Title: Proteins of human dermatofibrosarcoma protuberans tumour tissue (rows 1–375 of 3003)

Dermatofibrosarcoma protuberans is a rare sarcoma of the dermis that tends to recur locally. Most cases carry a translocation between chromosomes 17 and 22 that fuses COL1A1 to PDGFB, which drives growth through PDGF receptor signalling and makes the tumour responsive to imatinib. These samples are classic-type tumours from the back, removed by Mohs micrographic surgery, lysed in urea and digested for label-free mass spectrometry.

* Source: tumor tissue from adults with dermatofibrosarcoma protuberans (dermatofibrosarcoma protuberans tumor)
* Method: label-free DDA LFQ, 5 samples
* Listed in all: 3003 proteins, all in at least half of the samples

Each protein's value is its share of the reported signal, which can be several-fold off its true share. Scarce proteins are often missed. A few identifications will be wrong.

Symbol	Name	Abundance (ppm)	Seen in
ALB	Albumin	130000	5/5
TNC	Tenascin	53000	5/5
ACTG1	Actin, cytoplasmic 2	30000	5/5
VIM	Vimentin	26000	5/5
TGFBI	Transforming growth factor-beta-induced protein ig-h3	20000	5/5
AHNAK	Neuroblast differentiation-associated protein AHNAK	18000	5/5
LMNA	Prelamin-A/C	18000	5/5
LGALS1	Galectin-1	16000	5/5
COL6A3	Collagen alpha-3(VI) chain	14000	5/5
TF	Serotransferrin	10000	5/5
ANXA2/ANXA2P2	Annexin A2	10000	5/5
SERPINA1	Alpha-1-antitrypsin	9400	5/5
IGHG1	Immunoglobulin heavy constant gamma 1	8700	5/5
SPTAN1	Spectrin alpha chain, non-erythrocytic 1	8700	5/5
COL6A1	Collagen alpha-1(VI) chain	8600	5/5
H2AC20/H2AC18/H2AC14/…	Histone H2A type 2-C	8500	5/5
ANXA5	Annexin A5	8200	5/5
COL14A1	Collagen alpha-1(XIV) chain	8000	5/5
MYH9	Myosin-9	7000	5/5
TUBB4B	Tubulin beta-4B chain	7000	5/5
FBN1	Fibrillin-1	6800	5/5
H4C1	Histone H4	6400	5/5
FLNA	Filamin-A	6400	5/5
TUBA1B	Tubulin alpha-1B chain	6300	5/5
H2BC21/H2BC11/H2BC26/…	Histone H2B type 2-E	6100	5/5
GAPDH	Glyceraldehyde-3-phosphate dehydrogenase	6000	5/5
HBB	Hemoglobin subunit beta	5700	5/5
PLEC	Plectin	4900	5/5
SPTBN1	Spectrin beta chain, non-erythrocytic 1	4900	5/5
OGN	Mimecan	4800	5/5
PKM	Pyruvate kinase PKM	4700	5/5
APOA1	Apolipoprotein A-I	4300	5/5
ANXA1	Annexin A1	3800	5/5
MYL6	Myosin light polypeptide 6	3800	5/5
HSP90AA1	Heat shock protein HSP 90-alpha	3700	5/5
P4HB	Protein disulfide-isomerase	3700	5/5
TPI1	Triosephosphate isomerase	3600	5/5
HSP90B1	Endoplasmin	3600	5/5
COL1A2	Collagen alpha-2(I) chain	3600	5/5
LUM	Lumican	3600	5/5
H1-2/H1-3/H1-1	Histone H1.2	3500	5/5
EEF1A1/EEF1A1P5	Elongation factor 1-alpha 1	3400	5/5
PEBP1	Phosphatidylethanolamine-binding protein 1	3300	5/5
HBA1	Hemoglobin subunit alpha	3200	5/5
HSPA8	Heat shock cognate 71 kDa protein	3200	5/5
VCAN	Versican core protein	3200	5/5
CRABP1	Cellular retinoic acid-binding protein 1	3100	5/5
FLNB	Filamin-B	3000	5/5
VCL	Vinculin	2900	5/5
YWHAZ	14-3-3 protein zeta/delta	2900	5/5
IGHG2	Immunoglobulin heavy constant gamma 2	2900	5/5
GSN	Gelsolin	2800	5/5
COL6A2	Collagen alpha-2(VI) chain	2800	5/5
PPIA	Peptidyl-prolyl cis-trans isomerase A	2800	5/5
ORM1	Alpha-1-acid glycoprotein 1	2800	5/5
HNRNPA2B1	Heterogeneous nuclear ribonucleoproteins A2/B1	2800	5/5
FBLN5	Fibulin-5	2800	5/5
PDIA3	Protein disulfide-isomerase A3	2800	5/5
PGK1	Phosphoglycerate kinase 1	2700	5/5
HPX	Hemopexin	2700	5/5
TLN1	Talin-1	2700	5/5
ANXA6	Annexin A6	2600	5/5
EMILIN1	EMILIN-1	2600	5/5
DCN	Decorin	2500	5/5
COL1A1	Collagen alpha-1(I) chain	2500	5/5
CLTC	Clathrin heavy chain 1	2500	5/5
A2M	Alpha-2-macroglobulin	2500	5/5
YWHAE	14-3-3 protein epsilon	2500	5/5
TKT	Transketolase	2500	5/5
PRDX6	Peroxiredoxin-6	2500	5/5
ATP5F1B	ATP synthase F(1) complex subunit beta, mitochondrial	2400	5/5
ACTN1	Alpha-actinin-1	2400	5/5
ENO1	Alpha-enolase	2400	5/5
AKAP12	A-kinase anchor protein 12	2300	5/5
TMSB4X	Thymosin beta-4	2300	5/5
C3	Complement C3	2200	5/5
HNRNPK	Heterogeneous nuclear ribonucleoprotein K	2200	5/5
HNRNPA1/HNRNPA1L2/HNRNPA1L3	Heterogeneous nuclear ribonucleoprotein A1	2200	5/5
DPYSL2	Dihydropyrimidinase-related protein 2	2200	5/5
DYNC1H1	Cytoplasmic dynein 1 heavy chain 1	2100	5/5
HSPG2	Basement membrane-specific heparan sulfate proteoglycan core protein	2000	5/5
TUBB	Tubulin beta chain	2000	5/5
MYH10	Myosin-10	2000	5/5
GDI2	Rab GDP dissociation inhibitor beta	2000	5/5
ACTN4	Alpha-actinin-4	1900	5/5
CFL1	Cofilin-1	1800	5/5
COL12A1	Collagen alpha-1(XII) chain	1800	5/5
NME2	Nucleoside diphosphate kinase B	1800	5/5
NCL	Nucleolin	1700	5/5
TPM3	Tropomyosin alpha-3 chain	1600	5/5
VCP	Transitional endoplasmic reticulum ATPase	1500	5/5
HNRNPH1	Heterogeneous nuclear ribonucleoprotein H	1500	5/5
FBN2	Fibrillin-2	1500	5/5
FASN	Fatty acid synthase	1500	5/5
KCTD12	BTB/POZ domain-containing protein KCTD12	1500	5/5
HSPB1	Heat shock protein beta-1	1500	5/5
DPYSL3	Dihydropyrimidinase-related protein 3	1500	5/5
ACTA2	Actin, aortic smooth muscle	1500	5/5
SERPINH1	Serpin H1	1400	5/5
LRP1	Prolow-density lipoprotein receptor-related protein 1	1400	5/5
APOD	Apolipoprotein D	1400	5/5
PRDX2	Peroxiredoxin-2	1400	5/5
PRELP	Prolargin	1400	5/5
TAGLN2	Transgelin-2	1400	5/5
APOA2	Apolipoprotein A-II	1400	5/5
PFN1	Profilin-1	1400	5/5
MYL12A/MYL12B	Myosin regulatory light chain 12A	1400	5/5
CALM3/CALM2/CALM1	Calmodulin-3	1300	5/5
CSE1L	Exportin-2	1300	5/5
IGLL5/IGLC1	Immunoglobulin lambda-like polypeptide 5	1300	5/5
GSTP1	Glutathione S-transferase P	1300	5/5
SEPTIN9	Septin-9	1300	5/5
TPM4	Tropomyosin alpha-4 chain	1300	5/5
LDHB	L-lactate dehydrogenase B chain	1300	5/5
ARHGDIA	Rho GDP-dissociation inhibitor 1	1300	5/5
HNRNPA3	Heterogeneous nuclear ribonucleoprotein A3	1300	5/5
LMNB2	Lamin-B2	1300	5/5
IQGAP1	Ras GTPase-activating-like protein IQGAP1	1200	5/5
EEF2	Elongation factor 2	1200	5/5
GC	Vitamin D-binding protein	1200	5/5
GANAB	Neutral alpha-glucosidase AB	1200	5/5
PGAM1	Phosphoglycerate mutase 1	1200	5/5
HSPA5	Endoplasmic reticulum chaperone BiP	1200	5/5
COL15A1	Collagen alpha-1(XV) chain	1200	5/5
FN1	Fibronectin	1200	5/5
ATP5F1A	ATP synthase F(1) complex subunit alpha, mitochondrial	1200	5/5
IGKC	Immunoglobulin kappa constant	1200	5/5
ANPEP	Aminopeptidase N	1100	5/5
UBA1	Ubiquitin-like modifier-activating enzyme 1	1100	5/5
HNRNPU	Heterogeneous nuclear ribonucleoprotein U	1100	5/5
PRKCSH	Glucosidase 2 subunit beta	1100	5/5
NPM1	Nucleophosmin	1100	5/5
CANX	Calnexin	1100	5/5
ADH5	Alcohol dehydrogenase class-3	1100	5/5
LDHA	L-lactate dehydrogenase A chain	1100	5/5
APOH	Beta-2-glycoprotein 1	1100	5/5
TAGLN	Transgelin	1100	5/5
PLS3	Plastin-3	1000	5/5
HSP90AB1	Heat shock protein HSP 90-beta	1000	5/5
CSRP1	Cysteine and glycine-rich protein 1	1000	5/5
CALD1	Caldesmon	1000	5/5
PPIB	Peptidyl-prolyl cis-trans isomerase B	990	5/5
DBI	Acyl-CoA-binding protein	990	5/5
MSN	Moesin	980	5/5
TMPO	Lamina-associated polypeptide 2, isoform alpha	980	5/5
XRCC5	X-ray repair cross-complementing protein 5	960	5/5
ALDH1A2	Retinal dehydrogenase 2	950	5/5
PARK7	Parkinson disease protein 7	950	5/5
HMGB1/HMGB1P1	High mobility group protein B1	940	5/5
CRABP2	Cellular retinoic acid-binding protein 2	940	5/5
PRKDC	DNA-dependent protein kinase catalytic subunit	940	5/5
SERPINC1	Antithrombin-III	930	5/5
PRDX1	Peroxiredoxin-1	920	5/5
H1-0	Histone H1.0	920	5/5
PTBP1	Polypyrimidine tract-binding protein 1	910	5/5
CSTB	Cystatin-B	910	5/5
AHSG	Alpha-2-HS-glycoprotein	900	5/5
YWHAQ	14-3-3 protein theta	880	5/5
ILF3	Interleukin enhancer-binding factor 3	870	5/5
XRCC6	X-ray repair cross-complementing protein 6	870	5/5
FSCN1	Fascin	860	5/5
PGD	6-phosphogluconate dehydrogenase, decarboxylating	860	5/5
ITGB1	Integrin beta-1	850	5/5
GPI	Glucose-6-phosphate isomerase	850	5/5
COL18A1	Collagen alpha-1(XVIII) chain	850	5/5
HSPA1B/HSPA1A	Heat shock 70 kDa protein 1B	840	5/5
CALU	Calumenin	840	5/5
NES	Nestin	840	5/5
RNH1	Ribonuclease inhibitor	840	5/5
SEPTIN7	Septin-7	830	5/5
SEPTIN11	Septin-11	820	5/5
SFPQ	Splicing factor, proline- and glutamine-rich	810	5/5
GNB1	Guanine nucleotide-binding protein G(I)/G(S)/G(T) subunit beta-1	810	5/5
FUS	RNA-binding protein FUS	810	5/5
HNRNPM	Heterogeneous nuclear ribonucleoprotein M	810	5/5
EHD2	EH domain-containing protein 2	810	5/5
APOA4	Apolipoprotein A-IV	800	5/5
RPN1	Dolichyl-diphosphooligosaccharide--protein glycosyltransferase subunit 1	790	5/5
EFEMP1	EGF-containing fibulin-like extracellular matrix protein 1	770	5/5
CALR	Calreticulin	770	5/5
SUSD2	Sushi domain-containing protein 2	760	5/5
ARF4	ADP-ribosylation factor 4	760	5/5
PGM1	Phosphoglucomutase-1	750	5/5
MRC2	C-type mannose receptor 2	750	5/5
RAN	GTP-binding nuclear protein Ran	740	5/5
CP	Ceruloplasmin	740	5/5
RHOA	Transforming protein RhoA	740	5/5
HNRNPR	Heterogeneous nuclear ribonucleoprotein R	730	5/5
MACROH2A1	Core histone macro-H2A.1	730	5/5
CSPG4	Chondroitin sulfate proteoglycan 4	730	5/5
IGHA1	Immunoglobulin heavy constant alpha 1	720	5/5
KRT1	Keratin, type II cytoskeletal 1	720	5/5
SOD1	Superoxide dismutase [Cu-Zn]	710	5/5
PDIA6	Protein disulfide-isomerase A6	710	5/5
HSPD1	60 kDa heat shock protein, mitochondrial	700	5/5
ORM2	Alpha-1-acid glycoprotein 2	700	5/5
APEX1	DNA repair nuclease/redox regulator APEX1	690	5/5
SEPTIN2	Septin-2	680	5/5
YWHAB	14-3-3 protein beta/alpha	680	5/5
DDX39B	Spliceosome RNA helicase DDX39B	680	5/5
GNAI2	Guanine nucleotide-binding protein G(i) subunit alpha-2	670	5/5
EPB41L2	Band 4.1-like protein 2	670	5/5
S100A6	Protein S100-A6	670	5/5
PCBP1	Poly(rC)-binding protein 1	670	5/5
TNXB	Tenascin-X	660	4/5
EIF4A2	Eukaryotic initiation factor 4A-II	660	5/5
LAMC1	Laminin subunit gamma-1	660	5/5
HNRNPD	Heterogeneous nuclear ribonucleoprotein D0	650	5/5
KPNB1	Importin subunit beta-1	650	5/5
TUBB6	Tubulin beta-6 chain	640	5/5
SERPINF1	Pigment epithelium-derived factor	630	5/5
CAP1	Adenylyl cyclase-associated protein 1	630	5/5
CKAP4	Cytoskeleton-associated protein 4	630	5/5
PDIA4	Protein disulfide-isomerase A4	620	5/5
EPHX1	Epoxide hydrolase 1	620	5/5
CYB5R3	NADH-cytochrome b5 reductase 3	610	5/5
SERPINB9	Serpin B9	610	5/5
LAMB1	Laminin subunit beta-1	610	5/5
CCT3	T-complex protein 1 subunit gamma	610	5/5
MAP4	Microtubule-associated protein 4	610	5/5
HP	Haptoglobin	600	5/5
DHX9	ATP-dependent RNA helicase A	600	5/5
TTR	Transthyretin	600	5/5
SERPINA3	Alpha-1-antichymotrypsin	590	5/5
FBLN1	Fibulin-1	590	5/5
IGHG3	Immunoglobulin heavy constant gamma 3	590	5/5
AP2B1	AP-2 complex subunit beta	580	5/5
ACO2	Aconitate hydratase, mitochondrial	570	5/5
CRMP1	Dihydropyrimidinase-related protein 1	570	5/5
FGG	Fibrinogen gamma chain	560	5/5
NID1	Nidogen-1	560	5/5
HNRNPC	Heterogeneous nuclear ribonucleoproteins C1/C2	560	5/5
HDGF	Hepatoma-derived growth factor	550	5/5
GSTM3	Glutathione S-transferase Mu 3	550	5/5
TLN2	Talin-2	550	5/5
LAMA4	Laminin subunit alpha-4	550	5/5
RPLP2	Large ribosomal subunit protein P2	540	5/5
PPP2R1A	Serine/threonine-protein phosphatase 2A 65 kDa regulatory subunit A alpha isoform	530	5/5
TPM1	Tropomyosin 1 (Alpha), isoform CRA_f	530	5/5
BANF1	Barrier-to-autointegration factor	520	5/5
LMNB1	Lamin-B1	520	5/5
ALDH1A1	Aldehyde dehydrogenase 1A1	520	5/5
TUBB2A/TUBB2B	Tubulin beta-2A chain	520	5/5
PAFAH1B2	Platelet-activating factor acetylhydrolase IB subunit alpha2	510	5/5
ALDOA	Fructose-bisphosphate aldolase A	510	5/5
NUMA1	Nuclear mitotic apparatus protein 1	510	5/5
VAT1	Synaptic vesicle membrane protein VAT-1 homolog	510	5/5
CAND1	Cullin-associated NEDD8-dissociated protein 1	510	5/5
LRRC59	Leucine-rich repeat-containing protein 59	510	5/5
RBP1	Retinol-binding protein 1	510	5/5
F2	Prothrombin	510	5/5
CAPNS1	Calpain small subunit 1	500	5/5
C4B	Complement C4-B	500	5/5
LGALS3	Galectin-3	500	5/5
RCN1	Reticulocalbin-1	500	5/5
CFH	Complement factor H	500	5/5
CTNNA1	Catenin alpha-1	500	5/5
TALDO1	Transaldolase	490	5/5
RPN2	Dolichyl-diphosphooligosaccharide--protein glycosyltransferase subunit 2	490	5/5
KRT10	Keratin, type I cytoskeletal 10	490	5/5
RRBP1	Ribosome-binding protein 1	490	5/5
ATP1A1	Sodium/potassium-transporting ATPase subunit alpha-1	490	5/5
MYO1C	Unconventional myosin-Ic	490	5/5
WDR1	WD repeat-containing protein 1	490	5/5
NID2	Nidogen-2	480	5/5
HSPA4	Heat shock 70 kDa protein 4	480	5/5
RAP1B/RAP1BL	Ras-related protein Rap-1b	480	5/5
CAPZB	F-actin-capping protein subunit beta	480	5/5
RPS27A/UBA52	Ubiquitin-ribosomal protein eS31 fusion protein	470	5/5
CBR1	Carbonyl reductase [NADPH] 1	470	5/5
RAB1B	Ras-related protein Rab-1B	470	5/5
CAT	Catalase	470	5/5
SND1	Staphylococcal nuclease domain-containing protein 1	470	5/5
GAA	Lysosomal alpha-glucosidase	460	5/5
GLUD1	Glutamate dehydrogenase 1, mitochondrial	460	5/5
CAPZA2	F-actin-capping protein subunit alpha-2	460	5/5
GLO1	Lactoylglutathione lyase	460	5/5
SYNCRIP	Heterogeneous nuclear ribonucleoprotein Q	460	5/5
CLIC1	Chloride intracellular channel protein 1	450	5/5
FERMT2	Fermitin family homolog 2	450	5/5
HADHA	Trifunctional enzyme subunit alpha, mitochondrial	450	5/5
MIF	Macrophage migration inhibitory factor	450	5/5
TRIM28	Transcription intermediary factor 1-beta	450	5/5
CDH11	Cadherin-11	440	5/5
MATR3	Matrin-3	440	5/5
PCOLCE	Procollagen C-endopeptidase enhancer 1	440	5/5
MDH2	Malate dehydrogenase, mitochondrial	440	5/5
KHSRP	Far upstream element-binding protein 2	440	5/5
SSB	Lupus La protein	430	5/5
CCT5	T-complex protein 1 subunit epsilon	430	5/5
H3-3A/H3-5/H3-4/…	Histone H3.3	430	5/5
DBN1	Drebrin	430	5/5
ARPC2	Actin-related protein 2/3 complex subunit 2	430	5/5
TUBB8	Tubulin beta-8 chain	430	5/5
CD109	CD109 antigen	430	5/5
NDRG1	Protein NDRG1	420	5/5
RPSA	Small ribosomal subunit protein uS2	420	5/5
RTCB	RNA-splicing ligase RtcB homolog	420	5/5
AKR1B1	Aldo-keto reductase family 1 member B1	420	5/5
NUCB1	Nucleobindin-1	410	5/5
NPEPPS	Puromycin-sensitive aminopeptidase	410	5/5
ST13/ST13P4/ST13P5	Hsc70-interacting protein	410	5/5
CCT6A	T-complex protein 1 subunit zeta	410	5/5
PSAP	Prosaposin	410	5/5
PDCD6IP	Programmed cell death 6-interacting protein	400	5/5
CNDP2	Cytosolic non-specific dipeptidase	400	5/5
ATL3	Atlastin-3	400	5/5
ADD1	Alpha-adducin	400	5/5
DDX1	ATP-dependent RNA helicase DDX1	400	5/5
PLIN3	Perilipin-3	400	5/5
MXRA5	Matrix-remodeling-associated protein 5	400	5/5
HP1BP3	Heterochromatin protein 1-binding protein 3	390	5/5
CAPG	Macrophage-capping protein	390	5/5
COPS5	COP9 signalosome complex subunit 5	390	5/5
RPS3	Small ribosomal subunit protein uS3	390	5/5
PRDX5	Peroxiredoxin-5, mitochondrial	390	5/5
ABHD14B	Putative protein-lysine deacylase ABHD14B	390	5/5
CCT4	T-complex protein 1 subunit delta	390	5/5
SYNE1	Nesprin-1	390	5/5
HDGFL2	Hepatoma-derived growth factor-related protein 2	390	5/5
ALYREF	THO complex subunit 4	380	5/5
ANXA4	Annexin A4	380	5/5
CD9	CD9 antigen	380	5/5
CD44	CD44 antigen	380	5/5
HNRNPH3	Heterogeneous nuclear ribonucleoprotein H3	380	5/5
CCT2	T-complex protein 1 subunit beta	380	5/5
SERPING1	Plasma protease C1 inhibitor	380	5/5
UBE2L3	Ubiquitin-conjugating enzyme E2 L3	380	5/5
LASP1	LIM and SH3 domain protein 1	370	5/5
PSME1	Proteasome activator complex subunit 1	370	5/5
IFI16	Gamma-interferon-inducible protein 16	370	5/5
A1BG	Alpha-1B-glycoprotein	370	5/5
EEF1D	Elongation factor 1-delta	370	5/5
VDAC1	Non-selective voltage-gated ion channel VDAC1	370	5/5
STAT1	Signal transducer and activator of transcription 1-alpha/beta	370	5/5
ARHGAP1	Rho GTPase-activating protein 1	370	5/5
S100A13	Protein S100-A13	370	5/5
PEA15	Astrocytic phosphoprotein PEA-15	370	5/5
COPB1	Coatomer subunit beta	360	5/5
RPS3A	Small ribosomal subunit protein eS1	360	5/5
LMAN1	Protein ERGIC-53	360	5/5
AHCY	Adenosylhomocysteinase	360	5/5
EIF4A1	Eukaryotic initiation factor 4A-I	360	5/5
SNRNP200	U5 small nuclear ribonucleoprotein 200 kDa helicase	360	5/5
PRKAR1A	cAMP-dependent protein kinase type I-alpha regulatory subunit	360	5/5
EEF1G	Elongation factor 1-gamma	350	5/5
LAP3	Cytosol aminopeptidase	350	5/5
ACTR3	Actin-related protein 3	350	5/5
MAPK1	Mitogen-activated protein kinase 1	350	5/5
CAPN2	Calpain-2 catalytic subunit	350	5/5
ANP32A	Acidic leucine-rich nuclear phosphoprotein 32 family member A	350	5/5
CAPN1	Calpain-1 catalytic subunit	350	5/5
STIP1	Stress-induced-phosphoprotein 1	350	5/5
PRDX3	Thioredoxin-dependent peroxide reductase, mitochondrial	340	5/5
MDH1	Malate dehydrogenase, cytoplasmic	340	5/5
ILF2	Interleukin enhancer-binding factor 2	340	5/5
UTRN	Utrophin	340	5/5
CRIP2	Cysteine-rich protein 2	330	5/5
PCBP2	Poly(rC)-binding protein 2	330	5/5
RAC1/RAC3/RAC2	Ras-related C3 botulinum toxin substrate 1	330	5/5
NIBAN2	Protein Niban 2	330	5/5
DDX17	Probable ATP-dependent RNA helicase DDX17	330	5/5
ESYT1	Extended synaptotagmin-1	330	5/5
USO1	General vesicular transport factor p115	330	5/5
CFB	Complement factor B	330	5/5
PTGFRN	Prostaglandin F2 receptor negative regulator	330	5/5
CKAP5	Cytoskeleton-associated protein 5	330	5/5
RCN3	Reticulocalbin-3	330	5/5
TPM2	Tropomyosin beta chain	320	5/5
EMILIN2	EMILIN-2	320	5/5
CCT8	T-complex protein 1 subunit theta	320	5/5
GDI1	Rab GDP dissociation inhibitor alpha	320	5/5
EEF1B2	Elongation factor 1-beta	320	5/5
EIF5A/EIF5AL1	Eukaryotic translation initiation factor 5A-1	320	5/5
KNG1	Kininogen-1	320	5/5

Tenascin C and TGFBI sit near the top alongside vimentin and galectin-1, fitting a dense, matrix-producing spindle-cell tumour; tenascin C is also used as an immunostaining marker of these tumour cells. Core histones and cytoskeletal proteins are prominent, consistent with a cell-rich tissue. Albumin, transferrin, haemoglobin and immunoglobulins come from blood and interstitial fluid within the tissue.